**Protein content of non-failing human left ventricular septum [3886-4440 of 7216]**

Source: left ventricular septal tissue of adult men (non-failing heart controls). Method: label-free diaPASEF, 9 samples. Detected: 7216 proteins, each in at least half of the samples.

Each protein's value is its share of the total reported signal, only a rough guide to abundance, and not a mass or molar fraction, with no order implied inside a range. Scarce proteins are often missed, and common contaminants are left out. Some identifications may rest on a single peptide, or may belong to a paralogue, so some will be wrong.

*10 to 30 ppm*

| Gene | Name |
| --- | --- |
| AACS | Acetoacetyl-CoA synthetase |
| AAMP | Angio-associated migratory cell protein |
| ABCB6 | ATP-binding cassette sub-family B member 6 |
| ABCD2 | ATP-binding cassette sub-family D member 2 |
| ABHD5 | 1-acylglycerol-3-phosphate O-acyltransferase ABHD5 |
| ACE | Angiotensin-converting enzyme |
| ACOT7 | Cytosolic acyl coenzyme A thioester hydrolase |
| ACOT8 | Acyl-coenzyme A thioesterase 8 |
| ADA2 | Adenosine deaminase 2 |
| ADAR | Double-stranded RNA-specific adenosine deaminase |
| ADCK1 | AarF domain-containing protein kinase 1 |
| ADPRH | ADP-ribosylhydrolase ARH1 |
| ADPRS | ADP-ribosylhydrolase ARH3 |
| AIF1L | Allograft inflammatory factor 1-like |
| AK6 | Adenylate kinase isoenzyme 6 |
| AKR1C2 | Aldo-keto reductase family 1 member C2 |
| ALAS1 | 5-aminolevulinate synthase, non-specific, mitochondrial |
| ALG12 | Dol-P-Man:Man(7)GlcNAc(2)-PP-Dol alpha-1,6-mannosyltransferase |
| ALG2 | Alpha-1,3/1,6-mannosyltransferase ALG2 |
| ALKBH7 | Alpha-ketoglutarate-dependent dioxygenase alkB homolog 7, mitochondrial |
| ALOX5AP | Arachidonate 5-lipoxygenase-activating protein |
| ALPK2 | Alpha-protein kinase 2 |
| AMN1 | Protein AMN1 homolog |
| AMPH | Amphiphysin |
| ANKMY2 | Ankyrin repeat and MYND domain-containing protein 2 |
| ANTXR2 | Anthrax toxin receptor 2 |
| AP3S1 | AP-3 complex subunit sigma-1 |
| APOBEC3C | DNA dC->dU-editing enzyme APOBEC-3C |
| ARFGAP1 | ADP-ribosylation factor GTPase-activating protein 1 |
| ARHGEF10L | Rho guanine nucleotide exchange factor 10-like protein |
| ARHGEF12 | Rho guanine nucleotide exchange factor 12 |
| ARMC8 | Armadillo repeat-containing protein 8 |
| ARRB2 | Beta-arrestin-2 |
| ATG9A | Autophagy-related protein 9A |
| ATP11A | Phospholipid-transporting ATPase IH |
| ATP2C1 | Calcium-transporting ATPase type 2C member 1 |
| ATP8A1 | Phospholipid-transporting ATPase IA |
| AVEN | Cell death regulator Aven |
| BAG1 | BAG family molecular chaperone regulator 1 |
| BAIAP2 | BAR/IMD domain-containing adapter protein 2 |
| BASP1 | Brain acid soluble protein 1 |
| BCAR1 | Breast cancer anti-estrogen resistance protein 1 |
| BCL2L1 | Bcl-2-like protein 1 |
| BCL2L2 | Bcl-2-like protein 2 |
| BIN3 | Bridging integrator 3 |
| BIRC6 | Dual E2 ubiquitin-conjugating enzyme/E3 ubiquitin-protein ligase BIRC6 |
| BORCS5 | BLOC-1-related complex subunit 5 |
| BORCS7 | BLOC-1-related complex subunit 7 |
| BRCC3 | Lys-63-specific deubiquitinase BRCC36 |
| BRK1 | Protein BRICK1 |
| C19orf53 | Leydig cell tumor 10 kDa protein homolog |
| C1orf43 | Protein C1orf43 |
| C1orf50 | Uncharacterized protein C1orf50 |
| C1R | Complement C1r subcomponent |
| C2 | Complement C2 |
| C6orf136 | Uncharacterized protein C6orf136 |
| C9orf85 | Uncharacterized protein C9orf85 |
| CA14 | Carbonic anhydrase 14 |
| CACNA1C | Voltage-dependent L-type calcium channel subunit alpha-1C |
| CACNB2 | Voltage-dependent L-type calcium channel subunit beta-2 |
| CALCOCO1 | Calcium-binding and coiled-coil domain-containing protein 1 |
| CAPN7 | Calpain-7 |
| CARNS1 | Carnosine synthase 1 |
| CASP7 | Caspase-7 |
| CBFB | Core-binding factor subunit beta |
| CBX1 | Chromobox protein homolog 1 |
| CBX3 | Chromobox protein homolog 3 |
| CCDC13 | Coiled-coil domain-containing protein 13 |
| CCDC134 | Coiled-coil domain-containing protein 134 |
| CCDC57 | Coiled-coil domain-containing protein 57 |
| CCDC6 | Coiled-coil domain-containing protein 6 |
| CDC23 | Cell division cycle protein 23 homolog |
| CDC42EP5 | Cdc42 effector protein 5 |
| CDK5 | Cyclin-dependent kinase 5 |
| CFAP20 | Cilia- and flagella-associated protein 20 |
| CHD4 | Chromodomain-helicase-DNA-binding protein 4 |
| CHN1 | N-chimaerin |
| CHUK | Inhibitor of nuclear factor kappa-B kinase subunit alpha |
| CIAO2A | Cytosolic iron-sulfur assembly component 2A |
| CLPTM1L | Lipid scramblase CLPTM1L |
| COA7 | Cytochrome c oxidase assembly factor 7 |
| COG6 | Conserved oligomeric Golgi complex subunit 6 |
| COL4A5 | Collagen alpha-5(IV) chain |
| COL5A2 | Collagen alpha-2(V) chain |
| COL6A6 | Collagen alpha-6(VI) chain |
| COMMD2 | COMM domain-containing protein 2 |
| COMMD9 | COMM domain-containing protein 9 |
| COX18 | Cytochrome c oxidase assembly protein COX18, mitochondrial |
| CPNE5 | Copine-5 |
| CPNE9 | Copine-9 |
| CPSF7 | Cleavage and polyadenylation specificity factor subunit 7 |
| CPTP | Ceramide-1-phosphate transfer protein |
| CREBBP | CREB-binding protein |
| CRLS1 | Cardiolipin synthase (CMP-forming) |
| CSNK1E | Casein kinase I isoform epsilon |
| CSNK1G3 | Casein kinase I isoform gamma-3 |
| CSTF2 | Cleavage stimulation factor subunit 2 |
| CTIF | CBP80/20-dependent translation initiation factor |
| CTNNBL1 | Beta-catenin-like protein 1 |
| CTNND2 | Catenin delta-2 |
| CTSF | Cathepsin F |
| CYFIP2 | Cytoplasmic FMR1-interacting protein 2 |
| CYP27A1 | Sterol 26-hydroxylase, mitochondrial |
| CYSTM1 | Cysteine-rich and transmembrane domain-containing protein 1 |
| CYTH3 | Cytohesin-3 |
| DAAM1 | Disheveled-associated activator of morphogenesis 1 |
| DAP | Death-associated protein 1 |
| DCLK1 | Serine/threonine-protein kinase DCLK1 |
| DCST1 | E3 ubiquitin-protein ligase DCST1 |
| DDAH1 | N(G),N(G)-dimethylarginine dimethylaminohydrolase 1 |
| DDO | D-aspartate oxidase |
| DDX18 | ATP-dependent RNA helicase DDX18 |
| DDX23 | Probable ATP-dependent RNA helicase DDX23 |
| DDX39A | ATP-dependent RNA helicase DDX39A |
| DDX3Y | ATP-dependent RNA helicase DDX3Y |
| DDX4 | Probable ATP-dependent RNA helicase DDX4 |
| DDX42 | ATP-dependent RNA helicase DDX42 |
| DECR2 | Peroxisomal 2,4-dienoyl-CoA reductase [(3E)-enoyl-CoA-producing] |
| DEGS1 | Sphingolipid delta(4)-desaturase DES1 |
| DERPC | Decreased expression in renal and prostate cancer protein |
| DFFA | DNA fragmentation factor subunit alpha |
| DHRS1 | Dehydrogenase/reductase SDR family member 1 |
| DHRS9 | Dehydrogenase/reductase SDR family member 9 |
| DHRSX | Polyprenol dehydrogenase |
| DHX32 | Putative pre-mRNA-splicing factor ATP-dependent RNA helicase DHX32 |
| DIS3L2 | DIS3-like exonuclease 2 |
| DLGAP4 | Disks large-associated protein 4 |
| DNAAF5 | Dynein axonemal assembly factor 5 |
| DNASE1L1 | Deoxyribonuclease-1-like 1 |
| DNASE2 | Deoxyribonuclease-2-alpha |
| DNM3 | Dynamin-3 |
| DOCK1 | Dedicator of cytokinesis protein 1 |
| DPH6 | Diphthine--ammonia ligase |
| DTNB | Dystrobrevin beta |
| DUSP13B | Dual specificity protein phosphatase 13B |
| DUSP28 | Dual specificity phosphatase 28 |
| EI24 | Etoposide-induced protein 2.4 homolog |
| EIF6 | Eukaryotic translation initiation factor 6 |
| ELMO2 | Engulfment and cell motility protein 2 |
| ELP5 | Elongator complex protein 5 |
| ENPEP | Glutamyl aminopeptidase |
| EPM2AIP1 | EPM2A-interacting protein 1 |
| EPX | Eosinophil peroxidase |
| ERGIC2 | Endoplasmic reticulum-Golgi intermediate compartment protein 2 |
| ERLEC1 | Endoplasmic reticulum lectin 1 |
| EXOC5 | Exocyst complex component 5 |
| EXOSC4 | Exosome complex component RRP41 |
| EXOSC8 | Exosome complex component RRP43 |
| F11R | Junctional adhesion molecule A |
| F8A1 | 40-kDa huntingtin-associated protein |
| FABP6 | Gastrotropin |
| FAM210B | Protein FAM210B, mitochondrial |
| FAM234A | Protein FAM234A |
| FAM241A | Uncharacterized protein FAM241A |
| FAM50A | Protein FAM50A |
| FARP1 | FERM, ARHGEF and pleckstrin domain-containing protein 1 |
| FBXL8 | F-box/LRR-repeat protein 8 |
| FBXO3 | F-box only protein 3 |
| FCER1G | High affinity immunoglobulin epsilon receptor subunit gamma |
| FGF12 | Fibroblast growth factor 12 |
| FGFR1 | Fibroblast growth factor receptor 1 |
| FGGY | FGGY carbohydrate kinase domain-containing protein |
| FITM1 | Fat storage-inducing transmembrane protein 1 |
| FKBP7 | Peptidyl-prolyl cis-trans isomerase FKBP7 |
| FOCAD | Focadhesin |
| FPGT | Fucose-1-phosphate guanylyltransferase |
| FRA10AC1 | Protein FRA10AC1 |
| FRMD3 | FERM domain-containing protein 3 |
| FRMD8 | FERM domain-containing protein 8 |
| FRYL | Protein furry homolog-like |
| FUT11 | GDP-fucose protein O-fucosyltransferase 4 |
| GAK | Cyclin-G-associated kinase |
| GALNT16 | Polypeptide N-acetylgalactosaminyltransferase 16 |
| GAS6 | Growth arrest-specific protein 6 |
| GBP1 | Guanylate-binding protein 1 |
| GBP4 | Guanylate-binding protein 4 |
| GCLM | Glutamate--cysteine ligase regulatory subunit |
| GEMIN5 | Gem-associated protein 5 |
| GFOD1 | Glucose-fructose oxidoreductase domain-containing protein 1 |
| GIPC1 | PDZ domain-containing protein GIPC1 |
| GLA | Alpha-galactosidase A |
| GNA12 | Guanine nucleotide-binding protein subunit alpha-12 |
| GOLGA2 | Golgin subfamily A member 2 |
| GOLGB1 | Golgin subfamily B member 1 |
| GOSR1 | Golgi SNAP receptor complex member 1 |
| GPR89A/GPR89B | Golgi pH regulator A |
| GPSM1 | G-protein-signaling modulator 1 |
| GRN | Progranulin |
| GTF3C5 | General transcription factor 3C polypeptide 5 |
| GYPC | Glycophorin-C |
| GZMH | Granzyme H |
| HBE1 | Hemoglobin subunit epsilon |
| HCLS1 | Hematopoietic lineage cell-specific protein |
| HECTD3 | E3 ubiquitin-protein ligase HECTD3 |
| HIP1 | Huntingtin-interacting protein 1 |
| HK2 | Hexokinase-2 |
| HLA-C | HLA class I histocompatibility antigen, C alpha chain |
| HLA-DQB1 | HLA class II histocompatibility antigen, DQ beta 1 chain |
| HLCS | Biotin--protein ligase |
| HMBS | Porphobilinogen deaminase |
| HMGA1 | High mobility group protein HMG-I/HMG-Y |
| HMGN1 | Non-histone chromosomal protein HMG-14 |
| HMGN2 | Non-histone chromosomal protein HMG-17 |
| HOMER2 | Homer protein homolog 2 |
| HOOK2 | Protein Hook homolog 2 |
| HOOK3 | Protein Hook homolog 3 |
| HPR | Haptoglobin-related protein |
| HSBP1 | Heat shock factor-binding protein 1 |
| HSPA14 | Heat shock 70 kDa protein 14 |
| HTATIP2 | Protein HTATIP2 |
| HTRA1 | Serine protease HTRA1 |
| ICAM2 | Intercellular adhesion molecule 2 |
| IFIT3 | Interferon-induced protein with tetratricopeptide repeats 3 |
| IFIT5 | Interferon-induced protein with tetratricopeptide repeats 5 |
| IFITM3 | Interferon-induced transmembrane protein 3 |
| IFT25 | Intraflagellar transport protein 25 homolog |
| IGF1R | Insulin-like growth factor 1 receptor |
| IGFALS | Insulin-like growth factor-binding protein complex acid labile subunit |
| IGHV2-70D | Immunoglobulin heavy variable 2-70D |
| IGHV3-38 | Probable non-functional immunoglobulin heavy variable 3-38 |
| IGHV3-64 | Immunoglobulin heavy variable 3-64 |
| IGLV8-61 | Immunoglobulin lambda variable 8-61 |
| IGSF8 | Immunoglobulin superfamily member 8 |
| IMPA2 | Inositol monophosphatase 2 |
| IMPACT | Protein IMPACT |
| INF2 | Inverted formin-2 |
| INPP5A | Inositol polyphosphate-5-phosphatase A |
| IRF2BP2 | Interferon regulatory factor 2-binding protein 2 |
| ISLR | Immunoglobulin superfamily containing leucine-rich repeat protein |
| ITPA | Inosine triphosphate pyrophosphatase |
| ITPK1 | Inositol-tetrakisphosphate 1-kinase |
| JAK1 | Tyrosine-protein kinase JAK1 |
| JAM2 | Junctional adhesion molecule B |
| JPH1 | Junctophilin-1 |
| JPT1 | Jupiter microtubule associated homolog 1 |
| KCNH3 | Voltage-gated inwardly rectifying potassium channel KCNH3 |
| KIF1B | Kinesin-like protein KIF1B |
| KLHL36 | Kelch-like protein 36 |
| KRT8 | Keratin, type II cytoskeletal 8 |
| LBH | Protein LBH |
| LHPP | Phospholysine phosphohistidine inorganic pyrophosphate phosphatase |
| LIPA | Lysosomal acid lipase/cholesteryl ester hydrolase |
| LPCAT4 | Lysophospholipid acyltransferase LPCAT4 |
| LRRC10 | Leucine-rich repeat-containing protein 10 |
| LRRC8A | Volume-regulated anion channel subunit LRRC8A |
| LYVE1 | Lymphatic vessel endothelial hyaluronic acid receptor 1 |
| MAN2B1 | Lysosomal alpha-mannosidase |
| MAP2 | Microtubule-associated protein 2 |
| MAP3K5 | Mitogen-activated protein kinase kinase kinase 5 |
| MAP4K4 | Mitogen-activated protein kinase kinase kinase kinase 4 |
| MAPK13 | Mitogen-activated protein kinase 13 |
| MATN2 | Matrilin-2 |
| MBOAT7 | Membrane-bound acylglycerophosphatidylinositol O-acyltransferase MBOAT7 |
| MBP | Myelin basic protein |
| MCAT | Malonyl-CoA-acyl carrier protein transacylase, mitochondrial |
| MCF2L | Guanine nucleotide exchange factor DBS |
| MCRIP2 | MAPK regulated corepressor interacting protein 2 |
| MFSD1 | Lysosomal dipeptide transporter MFSD1 |
| MGAT1 | Alpha-1,3-mannosyl-glycoprotein 2-beta-N-acetylglucosaminyltransferase |
| MGP | Matrix Gla protein |
| Mgu | Uroporphyrinogen-III synthase |
| MIA2 | Melanoma inhibitory activity protein 2 |
| MINDY3 | Ubiquitin carboxyl-terminal hydrolase MINDY-3 |
| MITF | Microphthalmia-associated transcription factor |
| MKRN1 | E3 ubiquitin-protein ligase makorin-1 |
| MLST8 | Target of rapamycin complex subunit LST8 |
| MME | Neprilysin |
| MMP11 | Stromelysin-3 |
| MPDZ | Multiple PDZ domain protein |
| MPHOSPH10 | U3 small nucleolar ribonucleoprotein protein MPP10 |
| MPO | Myeloperoxidase |
| MPP2 | MAGUK p55 subfamily member 2 |
| MPV17L2 | Mpv17-like protein 2 |
| MRPL20 | Large ribosomal subunit protein bL20m |
| MRPL21 | Large ribosomal subunit protein bL21m |
| MRPL4 | Large ribosomal subunit protein uL4m |
| MRPL52 | Large ribosomal subunit protein mL52 |
| MRPL54 | Large ribosomal subunit protein mL54 |
| MRPL9 | Large ribosomal subunit protein bL9m |
| MRPS12 | Small ribosomal subunit protein uS12m |
| MRPS34 | Small ribosomal subunit protein mS34 |
| MRS2 | Magnesium transporter MRS2 homolog, mitochondrial |
| MTA2 | Metastasis-associated protein MTA2 |
| MTARC1 | Mitochondrial amidoxime-reducing component 1 |
| MTMR2 | Phosphatidylinositol-3,5-bisphosphate 3-phosphatase MTMR2 |
| MTNAP1 | Mitochondrial nucleoid-associated protein 1 |
| MTRF1 | Peptide chain release factor 1, mitochondrial |
| MTRF1L | Peptide chain release factor 1-like, mitochondrial |
| MTURN | Maturin |
| MVB12A | Multivesicular body subunit 12A |
| MVD | Diphosphomevalonate decarboxylase |
| MYBBP1A | Myb-binding protein 1A |
| MYOT | Myotilin |
| MZT2B/MZT2A | Mitotic-spindle organizing protein 2B |
| NAA30 | N-alpha-acetyltransferase 30 |
| NEGR1 | Neuronal growth regulator 1 |
| NEMF | Ribosome quality control complex subunit NEMF |
| NKIRAS2 | NF-kappa-B inhibitor-interacting Ras-like protein 2 |
| NME6 | Nucleoside diphosphate kinase 6 |
| NNMT | Nicotinamide N-methyltransferase |
| NOS3 | Nitric oxide synthase 3 |
| NRIP2 | Nuclear receptor-interacting protein 2 |
| NUFIP2 | FMR1-interacting protein NUFIP2 |
| NUP153 | Nuclear pore complex protein Nup153 |
| NUP155 | Nuclear pore complex protein Nup155 |
| NUP160 | Nuclear pore complex protein Nup160 |
| NUP205 | Nuclear pore complex protein Nup205 |
| NUP98 | Nuclear pore complex protein Nup98-Nup96 |
| OCIAD2 | OCIA domain-containing protein 2 |
| OSBPL10 | Oxysterol-binding protein-related protein 10 |
| OTUD6B | Deubiquitinase OTUD6B |
| OXLD1 | Oxidoreductase-like domain-containing protein 1 |
| OXNAD1 | Oxidoreductase NAD-binding domain-containing protein 1 |
| PAF1 | RNA polymerase II-associated factor 1 homolog |
| PATJ | InaD-like protein |
| PAXX | Protein PAXX |
| PCID2 | PCI domain-containing protein 2 |
| PDE4D | 3',5'-cyclic-AMP phosphodiesterase 4D |
| PEX5 | Peroxisomal targeting signal 1 receptor |
| PHF5A | PHD finger-like domain-containing protein 5A |
| PHYHD1 | Phytanoyl-CoA dioxygenase domain-containing protein 1 |
| PI4K2A | Phosphatidylinositol 4-kinase type 2-alpha |
| PICK1 | PRKCA-binding protein |
| PIGK | GPI-anchor transamidase |
| PIK3CA | Phosphatidylinositol 4,5-bisphosphate 3-kinase catalytic subunit alpha isoform |
| PIP4K2C | Phosphatidylinositol 5-phosphate 4-kinase type-2 gamma |
| PIP4P2 | Type 2 phosphatidylinositol 4,5-bisphosphate 4-phosphatase |
| PKIA | cAMP-dependent protein kinase inhibitor alpha |
| PLA2G2A | Phospholipase A2, membrane associated |
| PLAAT3 | Phospholipase A and acyltransferase 3 |
| PLCB3 | 1-phosphatidylinositol 4,5-bisphosphate phosphodiesterase beta-3 |
| PLCD3 | 1-phosphatidylinositol 4,5-bisphosphate phosphodiesterase delta-3 |
| PLEKHF1 | Pleckstrin homology domain-containing family F member 1 |
| PLEKHF2 | Pleckstrin homology domain-containing family F member 2 |
| PLP1 | Myelin proteolipid protein |
| PLXNA1 | Plexin-A1 |
| PLXNB2 | Plexin-B2 |
| PM20D2 | Xaa-Arg dipeptidase |
| PNKD | Probable thioesterase PNKD |
| PODN | Podocan |
| POGLUT3 | Protein O-glucosyltransferase 3 |
| POLG | DNA polymerase subunit gamma-1 |
| POLG2 | DNA polymerase subunit gamma-2 |
| POLR2C | DNA-directed RNA polymerase II subunit RPB3 |
| POLR2H | DNA-directed RNA polymerases I, II, and III subunit RPABC3 |
| POLR2I | DNA-directed RNA polymerase II subunit RPB9 |
| POMGNT1 | Protein O-linked-mannose beta-1,2-N-acetylglucosaminyltransferase 1 |
| PORCN | Protein-serine O-palmitoleoyltransferase porcupine |
| PPFIA1 | Liprin-alpha-1 |
| PPIC | Peptidyl-prolyl cis-trans isomerase C |
| PPIG | Peptidyl-prolyl cis-trans isomerase G |
| PPM1G | Protein phosphatase 1G |
| PPP1R21 | Protein phosphatase 1 regulatory subunit 21 |
| PPP6R1 | Serine/threonine-protein phosphatase 6 regulatory subunit 1 |
| PPT2 | Lysosomal thioesterase PPT2 |
| PRCC | Proline-rich protein PRCC |
| PREB | Guanine nucleotide-exchange factor SEC12 |
| PRKCD | Protein kinase C delta type |
| PRKN | E3 ubiquitin-protein ligase parkin |
| PRODH | Proline dehydrogenase 1, mitochondrial |
| PRPF31 | U4/U6 small nuclear ribonucleoprotein Prp31 |
| PSMG1 | Proteasome assembly chaperone 1 |
| PTBP2 | Polypyrimidine tract-binding protein 2 |
| PTCD1 | Pentatricopeptide repeat-containing protein 1, mitochondrial |
| PTDSS2 | Phosphatidylserine synthase 2 |
| PTMS | Parathymosin |
| PTPMT1 | Phosphatidylglycerophosphatase and protein-tyrosine phosphatase 1 |
| PTPN12 | Tyrosine-protein phosphatase non-receptor type 12 |
| PTPN23 | Tyrosine-protein phosphatase non-receptor type 23 |
| PTPRC | Receptor-type tyrosine-protein phosphatase C |
| PTPRG | Receptor-type tyrosine-protein phosphatase gamma |
| PTPRK | Receptor-type tyrosine-protein phosphatase kappa |
| PTRH1 | Peptidyl-tRNA hydrolase |
| PUM1 | Pumilio homolog 1 |
| PUS1 | Pseudouridylate synthase 1 homolog |
| PXMP2 | Peroxisomal membrane protein 2 |
| QRSL1 | Glutamyl-tRNA(Gln) amidotransferase subunit A, mitochondrial |
| QSOX1 | Sulfhydryl oxidase 1 |
| RAB2B | Ras-related protein Rab-2B |
| RAB33B | Ras-related protein Rab-33B |
| RAB9A | Ras-related protein Rab-9A |
| RABAC1 | Prenylated Rab acceptor protein 1 |
| RAET1E | Retinoic acid early transcript 1E |
| RANBP10 | Ran-binding protein 10 |
| RANBP6 | Ran-binding protein 6 |
| RAP2B | Ras-related protein Rap-2b |
| RBFA | Putative ribosome-binding factor A, mitochondrial |
| RBM12 | RNA-binding protein 12 |
| RBM17 | Splicing factor 45 |
| RBM22 | Pre-mRNA-splicing factor RBM22 |
| RBM38 | RNA-binding protein 38 |
| RCC2 | Protein RCC2 |
| RCN3 | Reticulocalbin-3 |
| RCSD1 | CapZ-interacting protein |
| RELA | Transcription factor p65 |
| REPS1 | RalBP1-associated Eps domain-containing protein 1 |
| RETREG1 | Reticulophagy regulator 1 |
| RFC4 | Replication factor C subunit 4 |
| RFC5 | Replication factor C subunit 5 |
| RGL2 | Ral guanine nucleotide dissociation stimulator-like 2 |
| RGN | Regucalcin |
| RGPD5 | RANBP2-like and GRIP domain-containing protein 5/6 |
| RHBDD1 | Rhomboid-related protein 4 |
| RHOB | Rho-related GTP-binding protein RhoB |
| RHOBTB3 | Rho-related BTB domain-containing protein 3 |
| RNASEH1 | Ribonuclease H1 |
| RNF146 | E3 ubiquitin-protein ligase RNF146 |
| RNF170 | E3 ubiquitin-protein ligase RNF170 |
| RNF31 | E3 ubiquitin-protein ligase RNF31 |
| RPIA | Ribose-5-phosphate isomerase |
| RRAGD | Ras-related GTP-binding protein D |
| RUFY1 | RUN and FYVE domain-containing protein 1 |
| RWDD1 | RWD domain-containing protein 1 |
| S100A12 | Protein S100-A12 |
| S100B | Protein S100-B |
| SAA4 | Serum amyloid A-4 protein |
| SAYSD1 | SAYSvFN domain-containing protein 1 |
| SCAF4 | SR-related and CTD-associated factor 4 |
| SCAMP1 | Secretory carrier-associated membrane protein 1 |
| SCAMP4 | Secretory carrier-associated membrane protein 4 |
| SCN7A | Sodium channel protein type 7 subunit alpha |
| SDF2L1 | Stromal cell-derived factor 2-like protein 1 |
| SENP8 | Sentrin-specific protease 8 |
| SERPINE2 | Glia-derived nexin |
| SESN1 | Sestrin-1 |
| SF3A2 | Splicing factor 3A subunit 2 |
| SF3B6 | Splicing factor 3B subunit 6 |
| SGTB | Small glutamine-rich tetratricopeptide repeat-containing protein beta |
| SH3BGRL3 | SH3 domain-binding glutamic acid-rich-like protein 3 |
| SH3BP2 | SH3 domain-binding protein 2 |
| SH3GL1 | Endophilin-A2 |
| SHARPIN | Sharpin |
| SHISA4 | Protein shisa-4 |
| SHMT1 | Serine hydroxymethyltransferase, cytosolic |
| SLC1A3 | Excitatory amino acid transporter 1 |
| SLC25A15 | Mitochondrial ornithine transporter 1 |
| SLC25A30 | Kidney mitochondrial carrier protein 1 |
| SLC25A42 | Mitochondrial coenzyme A transporter SLC25A42 |
| SLC2A1 | Solute carrier family 2, facilitated glucose transporter member 1 |
| SLC35B2 | Adenosine 3'-phospho 5'-phosphosulfate transporter 1 |
| SLC38A1 | Sodium-coupled neutral amino acid symporter 1 |
| SMAP | Small acidic protein |
| SMAP1 | Stromal membrane-associated protein 1 |
| SMIM5 | Small integral membrane protein 5 |
| SMOC1 | SPARC-related modular calcium-binding protein 1 |
| SMTNL2 | Smoothelin-like protein 2 |
| SNRNP70 | U1 small nuclear ribonucleoprotein 70 kDa |
| SNRPC | U1 small nuclear ribonucleoprotein C |
| SNW1 | SNW domain-containing protein 1 |
| SOS1 | Son of sevenless homolog 1 |
| SP100 | Nuclear autoantigen Sp-100 |
| SPART | Spartin |
| SPATS2L | SPATS2-like protein |
| SPNS1 | Protein spinster homolog 1 |
| SPRYD7 | SPRY domain-containing protein 7 |
| SPTBN4 | Spectrin beta chain, non-erythrocytic 4 |
| SRA1 | Steroid receptor RNA activator 1 |
| SRF | Serum response factor |
| SRSF9 | Serine/arginine-rich splicing factor 9 |
| SSH3 | Protein phosphatase Slingshot homolog 3 |
| SSRP1 | FACT complex subunit SSRP1 |
| ST3GAL6 | Type 2 lactosamine alpha-2,3-sialyltransferase |
| STAM2 | Signal transducing adapter molecule 2 |
| STAT5B | Signal transducer and activator of transcription 5B |
| STAU2 | Double-stranded RNA-binding protein Staufen homolog 2 |
| STK33 | Serine/threonine-protein kinase 33 |
| STK4 | Serine/threonine-protein kinase 4 |
| STX17 | Syntaxin-17 |
| SULT1A3/SULT1A4 | Sulfotransferase 1A3 |
| SUMO3 | Small ubiquitin-related modifier 3 |
| SUPT16H | FACT complex subunit SPT16 |
| SUPT4H1 | Transcription elongation factor SPT4 |
| SUPT5H | Transcription elongation factor SPT5 |
| SZRD1 | SUZ RNA-binding domain-containing |
| TAB1 | TGF-beta-activated kinase 1 and MAP3K7-binding protein 1 |
| TAF7 | Transcription initiation factor TFIID subunit 7 |
| TAOK1 | Serine/threonine-protein kinase TAO1 |
| TAP1 | Antigen peptide transporter 1 |
| TBC1D22A | TBC1 domain family member 22A |
| TBC1D23 | TBC1 domain family member 23 |
| TBCEL | Tubulin-specific chaperone cofactor E-like protein |
| TCERG1 | Transcription elongation regulator 1 |
| TFB1M | Dimethyladenosine transferase 1, mitochondrial |
| TGOLN2 | Trans-Golgi network integral membrane protein 2 |
| THG1L | Probable tRNA(His) guanylyltransferase |
| TIMM29 | Mitochondrial import inner membrane translocase subunit Tim29 |
| TM9SF4 | Transmembrane 9 superfamily member 4 |
| TMED4 | Transmembrane emp24 domain-containing protein 4 |
| TMEM14C | Transmembrane protein 14C |
| TMEM38B | Trimeric intracellular cation channel type B |
| TMT1B | Thiol S-methyltransferase TMT1B |
| TOMM5 | Mitochondrial import receptor subunit TOM5 homolog |
| TOR1B | Torsin-1B |
| TPCN1 | Two pore channel protein 1 |
| TRABD | TraB domain-containing protein |
| TRAF2 | TNF receptor-associated factor 2 |
| TRAF6 | TNF receptor-associated factor 6 |
| TRAK1 | Trafficking kinesin-binding protein 1 |
| TRAPPC2L | Trafficking protein particle complex subunit 2-like protein |
| TRAPPC5 | Trafficking protein particle complex subunit 5 |
| TRAPPC8 | Trafficking protein particle complex subunit 8 |
| TRAPPC9 | Trafficking protein particle complex subunit 9 |
| TRDN | Triadin |
| TRIM25 | E3 ubiquitin/ISG15 ligase TRIM25 |
| TRIM72 | Tripartite motif-containing protein 72 |
| TRIR | Telomerase RNA component interacting RNase |
| TRMU | Mitochondrial tRNA-specific 2-thiouridylase 1 |
| TRNT1 | CCA tRNA nucleotidyltransferase 1, mitochondrial |
| TSC22D2 | TSC22 domain family protein 2 |
| TSEN34 | tRNA-splicing endonuclease subunit Sen34 |
| TSPAN14 | Tetraspanin-14 |
| TSSC4 | U5 small nuclear ribonucleoprotein TSSC4 |
| TSTD1 | Thiosulfate:glutathione sulfurtransferase |
| TTC9C | Tetratricopeptide repeat protein 9C |
| TUBA1C | Tubulin alpha-1C chain |
| TUBGCP2 | Gamma-tubulin complex component 2 |
| TUBGCP3 | Gamma-tubulin complex component 3 |
| TUSC3 | Dolichyl-diphosphooligosaccharide--protein glycosyltransferase subunit TUSC3 |
| TWF1 | Twinfilin-1 |
| TXNDC15 | Thioredoxin domain-containing protein 15 |
| TXNL4A | Thioredoxin-like protein 4A |
| UACA | Uveal autoantigen with coiled-coil domains and ankyrin repeats |
| UBAP2 | Ubiquitin-associated protein 2 |
| UBE2A | Ubiquitin-conjugating enzyme E2 A |
| UBQLN4 | Ubiquilin-4 |
| UCHL5 | Ubiquitin carboxyl-terminal hydrolase isozyme L5 |
| UCKL1 | Uridine-cytidine kinase-like 1 |
| USE1 | Vesicle transport protein USE1 |
| USP39 | Ubiquitin carboxyl-terminal hydrolase 39 |
| VAMP2 | Vesicle-associated membrane protein 2 |
| VAMP3 | Vesicle-associated membrane protein 3 |
| VAT1L | Synaptic vesicle membrane protein VAT-1 homolog-like |
| VMP1 | Vacuole membrane protein 1 |
| VPS39 | Vam6/Vps39-like protein |
| VPS41 | Vacuolar protein sorting-associated protein 41 homolog |
| VPS52 | Vacuolar protein sorting-associated protein 52 homolog |
| VTI1A | Vesicle transport through interaction with t-SNAREs homolog 1A |
| WASF2 | Actin-binding protein WASF2 |
| WBP11 | WW domain-binding protein 11 |
| WDR36 | WD repeat-containing protein 36 |
| WIPI1 | WD repeat domain phosphoinositide-interacting protein 1 |
| XPO5 | Exportin-5 |
| XPOT | Exportin-T |
| YIF1B | Protein YIF1B |
| YIPF4 | Protein YIPF4 |
| ZC3H15 | Zinc finger CCCH domain-containing protein 15 |
| ZER1 | Protein zer-1 homolog |
| ZFPL1 | Zinc finger protein-like 1 |
| ZFYVE19 | Abscission/NoCut checkpoint regulator |
| ZFYVE21 | Zinc finger FYVE domain-containing protein 21 |
| ZNF598 | E3 ubiquitin-protein ligase ZNF598 |
| ZNF773 | Zinc finger protein 773 |
| ZNF776 | Zinc finger protein 776 |
| ZPR1 | Zinc finger protein ZPR1 |
| ZZEF1 | Zinc finger ZZ-type and EF-hand domain-containing protein 1 |